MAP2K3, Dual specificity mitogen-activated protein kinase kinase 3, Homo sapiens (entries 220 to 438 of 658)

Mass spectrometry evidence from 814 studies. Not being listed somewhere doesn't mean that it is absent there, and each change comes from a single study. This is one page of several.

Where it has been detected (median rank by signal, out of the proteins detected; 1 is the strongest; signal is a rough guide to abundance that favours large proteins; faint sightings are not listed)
A375 cells [no. 2200 of 5800 (13 studies, middle half 1600 to 2700)]
microglia [no. 2400 of 7200 (1 study)]
cultured cancer cells [no. 2600 of 8300 (1 study)]
myoblasts [no. 1500 of 2700 (2 studies, 1400 to 1600)]
SET-2 cells [no. 2200 of 5900 (1 study)]
stratum corneum [no. 1700 of 3500 (1 study)]
LX-2 cells [no. 2500 of 7300 (2 studies, 1600 to 3300)]
pancreatic stellate cells [no. 1900 of 4200 (1 study)]
heart left ventricle [no. 2100 of 5500 (3 studies, 2000 to 2500)]
fibroblasts (Homo sapiens with human cytomegalovirus) [no. 2400 of 6600 (1 study)]
iPSC-derived retinal pigment epithelium [no. 2500 of 7600 (1 study)]
transplanted colon organoids [no. 2000 of 4700 (1 study)]
liver endothelial cells [no. 2700 of 8400 (1 study)]
intestinal organoid monolayers (Homo sapiens with microbial community) [no. 2300 of 6300 (1 study)]
EOL-1 cells [no. 2200 of 5900 (1 study)]
esophagus [no. 2200 of 5900 (2 studies, 1800 to 2700)]
BT-549 cells [no. 2500 of 7200 (2 studies, 2400 to 2600)]
bronchial epithelial cells (Homo sapiens with Severe acute respiratory syndrome coronavirus 2) [no. 2200 of 5400 (1 study)]
U2OS cells [no. 2400 of 6400 (15 studies, middle half 1700 to 2500)]
MDA-MB-415 cells [no. 1900 of 4000 (1 study)]
bronchial epithelial cells (Homo sapiens with Severe acute respiratory syndrome-related coronavirus) [no. 2200 of 5400 (1 study)]
BLM cells [no. 2600 of 7700 (1 study)]
myoblasts (Homo sapiens with Zika virus) [no. 1700 of 3300 (1 study)]
HaCaT cells [no. 2300 of 5800 (5 studies, 1300 to 3700)]
intestinal epithelial cell monolayers [no. 2200 of 5500 (1 study)]
SK-MEL-239 cells [no. 2000 of 4700 (1 study)]
naive T cells [no. 2200 of 5400 (1 study)]
kidney [no. 1600 of 2900 (1 study)]
cardiac endothelial cells [no. 2800 of 8400 (1 study)]
skeletal muscle myotubes [no. 1800 of 3400 (2 studies, 1600 to 1900)]
BT-20 cells [no. 2300 of 6000 (2 studies, 2200 to 2500)]
CD34+ hematopoietic stem/progenitor cells [no. 2500 of 7000 (1 study)]
SNU-C5 cells (Homo sapiens with Escherichia coli) [no. 2900 of 9100 (1 study)]
cardiac fibroblasts [no. 1900 of 3900 (1 study)]
Huh7 cells (Homo sapiens with MERS coronavirus) [no. 2500 of 6900 (1 study)]
KGN cells [no. 2100 of 4600 (2 studies, 1900 to 2200)]
THP-1 cells (Homo sapiens with Mycobacterium marinum) [no. 1700 of 3100 (1 study)]
monocyte-derived macrophages [no. 2000 of 4300 (7 studies, 1100 to 2500)]
cancer cell lines [no. 2600 of 6900 (2 studies)]
ML-2 cells [no. 2400 of 5800 (1 study)]
Ewing sarcoma xenograft tumors (Homo sapiens with Mus musculus) [no. 2300 of 5600 (1 study)]
umbilical cord blood [no. 1400 of 2200 (1 study)]
peripheral blood leukemia cells [no. 2300 of 5600 (3 studies, 1800 to 2300)]
OCI-AML2 cells [no. 2100 of 4400 (2 studies, 1900 to 2200)]
bone marrow mesenchymal progenitor cells [no. 1800 of 3500 (1 study)]
HPAC cells [no. 2400 of 6100 (1 study)]
right atrium [no. 2300 of 5200 (2 studies, 2100 to 2400)]
UT-7 cells [no. 2400 of 5900 (1 study)]
HMEC-1 cells [no. 1800 of 3300 (1 study)]
HEK293 cells [no. 2600 of 7000 (32 studies, middle half 2100 to 3100)]
H9 embryonic stem cells [no. 2100 of 4600 (1 study)]
SNU-423 cells [no. 2600 of 6600 (1 study)]
PC-3 cells [no. 2600 of 6600 (8 studies, middle half 2000 to 2800)]
SNU-C5 cells [no. 2800 of 8000 (1 study)]
T24 cells [no. 2500 of 6100 (2 studies, 1500 to 3500)]
dental pulp stem cells [no. 2100 of 4400 (1 study)]
luminal progenitor cells [no. 2400 of 5800 (1 study)]
ARPE-19 cells [no. 2900 of 8300 (1 study)]
blood outgrowth endothelial cells [no. 2900 of 8300 (1 study)]
Tig120 fibroblasts [no. 1900 of 3500 (1 study)]
OCI-AML5 cells [no. 2500 of 5900 (1 study)]
jejunal enterocytes [no. 2500 of 6200 (1 study)]
midbrain organoids [no. 2500 of 6300 (1 study)]
SUM159PT cells [no. 2400 of 5600 (4 studies, 1400 to 2700)]
lung endothelial cells [no. 3000 of 8500 (1 study)]
colon [no. 2100 of 4400 (3 studies, 1900 to 2900)]
OCI-AML3 cells [no. 2100 of 4300 (3 studies, 1700 to 2500)]
kidney endothelial cells [no. 3000 of 8500 (1 study)]
HFF-1 cells (Homo sapiens with Human betaherpesvirus 5) [no. 2300 of 5100 (1 study)]
Hs 578T cells [no. 2400 of 5600 (2 studies, 2000 to 2900)]
cancer-associated fibroblasts [no. 2700 of 6700 (2 studies, 2200 to 3100)]
VL-17A cells [no. 2500 of 6100 (1 study)]
MD55A3 cells [no. 2800 of 7700 (1 study)]
A549 cells [no. 2700 of 7100 (20 studies, middle half 2500 to 2900)]
U-87 MG cells [no. 2900 of 7900 (2 studies, 2600 to 3200)]
pancreatic islets [no. 2500 of 5800 (2 studies, 1200 to 3700)]
peripheral blood AML blasts [no. 2400 of 5500 (1 study)]
liver spheroids [no. 2500 of 5900 (1 study)]
colon cancer cells [no. 2600 of 6100 (1 study)]
bronchial epithelial cells [no. 2400 of 5500 (1 study)]
HT-1080 cells [no. 2300 of 5000 (5 studies, 1500 to 3300)]
uterine fluid [no. 1600 of 2400 (1 study)]
rectal cancer [no. 2100 of 4000 (1 study)]
craniopharyngioma [no. 2400 of 5300 (1 study)]
mesenchymal stem cells [no. 2600 of 6300 (3 studies, 1700 to 3100)]
A549-hACE2 cells (Homo sapiens with Severe acute respiratory syndrome coronavirus 2) [no. 2700 of 6700 (1 study)]
A431/CCKBR cells [no. 2000 of 3500 (1 study)]
MCF-7 cells [no. 2700 of 6700 (16 studies, middle half 2400 to 3200)]
ovarian tumor [no. 2800 of 7300 (3 studies, 2700 to 3500)]
SQ20B cells [no. 1900 of 3200 (1 study)]
RD cells (Homo sapiens with Enterovirus A71) [no. 1700 of 2600 (1 study)]
brain endothelial cells [no. 3100 of 8500 (1 study)]
left ventricle [no. 2400 of 5000 (5 studies, 1700 to 3200)]
endometrium [no. 2100 of 4000 (1 study)]
hepatocyte spheroids [no. 1900 of 3400 (2 studies, 1900 to 2000)]
meibomian gland carcinoma cells [no. 2000 of 3800 (1 study)]
THP-1 macrophages [no. 2500 of 5500 (5 studies, 1300 to 3500)]
SeAx cells [no. 2000 of 3500 (1 study)]
tear fluid [no. 1900 of 3100 (4 studies, 1300 to 2100)]
aortic endothelial cells [no. 2600 of 6100 (2 studies, 2300 to 3000)]
A-498 cells [no. 2900 of 7400 (1 study)]
fibroblasts [no. 2800 of 6800 (5 studies, 1000 to 3000)]
tonsil [no. 2400 of 5000 (1 study)]
DLD-1 cells [no. 3200 of 8900 (3 studies, 2500 to 3400)]
ovarian carcinoma [no. 2200 of 4400 (1 study)]
interventricular septum [no. 2500 of 5400 (1 study)]
U251 cells [no. 2800 of 6600 (2 studies, 2600 to 2900)]
LS174T cells [no. 2000 of 3500 (1 study)]
293T cells (Homo sapiens with Severe acute respiratory syndrome coronavirus 2) [no. 3000 of 7600 (1 study)]
A549-hACE2 cells [no. 2800 of 6700 (1 study)]
NCI-H2030 cells [no. 2600 of 5600 (2 studies, 2500 to 2600)]
293T cells [no. 3000 of 7600 (1 study)]
MAST109 cells [no. 3200 of 8700 (1 study)]
skin mast cells [no. 1800 of 2900 (1 study)]
lung [no. 2900 of 7300 (4 studies, 1700 to 3900)]
LPS141 cells [no. 2800 of 6600 (1 study)]
adipose tissue mast cells [no. 1900 of 3000 (1 study)]
liver metastasis [no. 2900 of 7000 (1 study)]
glioblastoma cells [no. 2900 of 7200 (3 studies, 1600 to 4200)]
HMC3 cells [no. 3100 of 8200 (1 study)]
Caco-2 cells (Homo sapiens with Severe acute respiratory syndrome coronavirus 2) [no. 2500 of 5100 (4 studies, 2200 to 3200)]
adipose-derived stem cells [no. 1900 of 3100 (1 study)]
MV4-11 cells [no. 2900 of 7000 (4 studies, 2700 to 3700)]
endothelial colony forming cells [no. 3200 of 8300 (1 study)]
low-grade serous ovarian carcinoma cell lines [no. 2600 of 5500 (1 study)]
valve interstitial cells [no. 3000 of 7600 (1 study)]
H226 cells [no. 2000 of 3100 (1 study)]
bladder cancer cell lines [no. 2400 of 4900 (1 study)]
D283 Med cells [no. 3400 of 9600 (1 study)]
prostate cancer cells [no. 3200 of 8400 (2 studies, 2200 to 4200)]
T47D cells [no. 2700 of 5900 (3 studies, 1800 to 3700)]
pancreatic neuroendocrine neoplasm [no. 2900 of 7000 (1 study)]
A673 cells [no. 2700 of 5900 (2 studies, 1900 to 3600)]
dermal lymphatic endothelial cells [no. 2400 of 4600 (1 study)]
iPSC-derived endothelial cells [no. 2900 of 6700 (1 study)]
coronary artery endothelial cells [no. 2400 of 4800 (1 study)]
NCH82 cells [no. 1800 of 2600 (1 study)]
pancreatic cancer cells [no. 3000 of 7000 (2 studies, 2700 to 3200)]
pancreatic tumor [no. 3200 of 8200 (2 studies, 3200 to 3300)]
myocardium [no. 2800 of 6000 (1 study)]
ACHN cells [no. 2100 of 3400 (1 study)]
U1 cells (Homo sapiens with Human immunodeficiency virus 1) [no. 2900 of 6400 (1 study)]
SEM cells [no. 3200 of 8100 (1 study)]
A549 cells (Homo sapiens with Influenza A virus) [no. 3000 of 7100 (4 studies, 2000 to 3800)]
1BR3-hTERT cells [no. 3100 of 7400 (1 study)]
PL-21 cells [no. 2700 of 5700 (1 study)]
cardiac microtissue [no. 2100 of 3300 (1 study)]
articular chondrocytes [no. 3100 of 7200 (1 study)]
A375R cells [no. 2700 of 5600 (1 study)]
adipocytes [no. 2000 of 3000 (1 study)]
BT-474 cells [no. 2800 of 6100 (3 studies, 1400 to 3500)]
Caco-2 cells [no. 2500 of 4500 (3 studies, 1800 to 3100)]
NT2-D1 cells [no. 2500 of 4800 (1 study)]
lymphoblastoid cells [no. 2200 of 3600 (2 studies, 1900 to 2500)]
iPSC-derived astrocytes (Homo sapiens with JC polyomavirus) [no. 3200 of 7600 (1 study)]
kidney cortex [no. 2900 of 6200 (1 study)]
AMO-1 cells [no. 2700 of 5300 (1 study)]
keratinocytes [no. 2400 of 4100 (4 studies, 1800 to 2700)]
22Rv1 cells [no. 2800 of 5600 (6 studies, 2300 to 3400)]
SU.86.86 cells [no. 3300 of 7900 (1 study)]
endothelial cells [no. 2400 of 4300 (1 study)]
breast [no. 3000 of 6600 (2 studies, 1900 to 4200)]
colon submucosa/wall [no. 2000 of 3000 (1 study)]
PNT1A cells [no. 2700 of 5300 (1 study)]
medulloblastoma [no. 3200 of 7200 (1 study)]
U937 cells [no. 2900 of 5800 (5 studies, 2200 to 3400)]
MM6 cells [no. 2900 of 5900 (1 study)]
HLE-B3 cells [no. 2600 of 4600 (1 study)]
Huh7 cells (Homo sapiens with Severe acute respiratory syndrome coronavirus 2) [no. 2900 of 5900 (2 studies, 2500 to 3300)]
Mast97 cells [no. 3500 of 8700 (1 study)]
exocrine pancreas [no. 2900 of 5800 (2 studies, 2800 to 3000)]
carotid atherosclerotic plaque [no. 2500 of 4400 (1 study)]
MEL202 R625G-DEG cells [no. 3400 of 7900 (1 study)]
gastric cancer cell lines [no. 3300 of 7500 (1 study)]
MOLT-4 cells [no. 3000 of 6100 (1 study)]
skin-derived mast cells [no. 2400 of 4100 (1 study)]
brain microvascular endothelial cells [no. 2800 of 5300 (3 studies, 2700 to 3200)]
HUVEC [no. 3100 of 6500 (5 studies, 2300 to 3800)]
SH-SY5Y cells [no. 3600 of 8700 (5 studies, 1400 to 6700)]
C3A cells [no. 2300 of 3400 (1 study)]
HEK293A cells [no. 2600 of 4400 (1 study)]
HEK293 Flp-In cells [no. 3500 of 8400 (1 study)]
Hep3B2.1-7 cells [no. 3100 of 6600 (1 study)]
enteroids [no. 3100 of 6300 (1 study)]
thoracic aorta [no. 3200 of 6800 (1 study)]
astrocytes [no. 2700 of 4800 (2 studies, 1700 to 3700)]
ME-1 cells [no. 3000 of 5800 (1 study)]
A549-ACE2 cells [no. 2900 of 5400 (2 studies, 2200 to 3500)]
A431 cells [no. 3500 of 8000 (2 studies, 3000 to 4000)]
HGEK-16 gingival keratinocytes (Homo sapiens with Aggregatibacter actinomycetemcomitans) [no. 2200 of 3300 (1 study)]
2102Ep cells [no. 2200 of 3200 (1 study)]
Mono-Mac-6 cells [no. 3000 of 6000 (1 study)]
mesangial cells [no. 3300 of 6800 (1 study)]
sperm [no. 3200 of 6800 (2 studies, 2400 to 4100)]
OE33 cells [no. 2700 of 4600 (2 studies, 1800 to 3500)]
HEK293T cells [no. 3200 of 6400 (24 studies, middle half 2500 to 3900)]
N/TERT keratinocytes [no. 2700 of 4700 (1 study)]
EA.hy926 cells [no. 3500 of 7900 (2 studies, 3100 to 4000)]
HepAD38 cells [no. 2600 of 4400 (1 study)]
placenta barrier model [no. 3400 of 7000 (1 study)]
Jurkat cells [no. 3500 of 7500 (9 studies, middle half 3100 to 3700)]
DKFZ-BT66 cells [no. 3000 of 5700 (1 study)]
MOLM-13 cells [no. 3500 of 7600 (2 studies, 3100 to 3900)]
HBEC3-KT cells [no. 2700 of 4600 (1 study)]
RPMI 8226 cells [no. 2800 of 4900 (1 study)]
iPSC-derived neurons [no. 3700 of 8100 (2 studies, 1700 to 5700)]
adrenal gland [no. 3400 of 6900 (2 studies, 3300 to 3600)]
HPNE cells [no. 2900 of 4900 (1 study)]
Kasumi-1 cells [no. 3200 of 5900 (1 study)]
Huh7 cells [no. 3600 of 7600 (7 studies, 2700 to 4500)]
hepatocytes [no. 2800 of 4500 (3 studies, 2500 to 2800)]
cultured adipocytes [no. 3200 of 6000 (1 study)]
liver [no. 2900 of 5000 (12 studies, middle half 2600 to 3100)]
HEK293T cells (Homo sapiens with Severe acute respiratory syndrome coronavirus 2) [no. 3000 of 5200 (1 study)]
SK-MEL-147 cells [no. 3700 of 8000 (1 study)]
pleura [no. 3100 of 5500 (1 study)]
LM3 cells [no. 3000 of 5300 (1 study)]
THP-1 cells [no. 3300 of 6100 (5 studies, 2800 to 4200)]
CD34+ bone marrow cells [no. 2700 of 4100 (1 study)]